Serum lysophospholipids and ether-linked phosphatidylcholines in chow-fed C57BL/6 mice given deoxycholic acid

Male C57BL/6 mice on standard chow drank water containing deoxycholic acid for 9 months, and were compared with chow-fed mice on plain water. Deoxycholic acid is a secondary bile acid formed by gut bacteria, used here to mimic bile reflux. Serum lysophospholipids and ether-linked phosphatidylcholines were measured by targeted HILIC LC-MS/MS in positive mode.

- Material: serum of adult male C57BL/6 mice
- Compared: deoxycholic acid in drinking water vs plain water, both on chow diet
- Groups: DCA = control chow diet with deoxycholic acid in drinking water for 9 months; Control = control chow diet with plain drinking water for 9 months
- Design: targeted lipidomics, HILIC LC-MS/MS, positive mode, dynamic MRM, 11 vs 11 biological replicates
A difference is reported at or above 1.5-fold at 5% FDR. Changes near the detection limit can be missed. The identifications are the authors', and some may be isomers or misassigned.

Of 72 compounds compared, 8 were higher and 5 lower in “DCA” than in “Control”.

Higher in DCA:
- LPC 16:1 — 1.8×, 11/11 agree
- PC P-32:0 — 1.8×, 11/11 agree
- PC P-34:1 — 1.7×, 11/11 agree
- PC O-36:3 — 1.7×, 11/11 agree
- LPC 14:0 — 1.7×, 11/11 agree
- PC O-34:2 — 1.7×, 11/11 agree
- PC O-34:1 — 1.6×, 11/11 agree
- LPE 16:1 — 1.5×, 10/11 agree

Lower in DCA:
- LPE 20:4 — 2.2×, 11/11 agree
- LPE 22:6 — 1.7×, 11/11 agree
- LPE 20:5 — 1.6×, 11/11 agree
- LPC 20:4 — 1.5×, 11/11 agree
- LPE 22:5 — 1.5×, 11/11 agree

Polyunsaturated lysophosphatidylethanolamines carrying 20:4, 20:5, 22:5 or 22:6 chains are lower with the bile acid. Several saturated or monounsaturated species, including LPC 16:1, LPC 14:0 and some ether-linked PCs, are higher. All changes are modest, at most about twofold.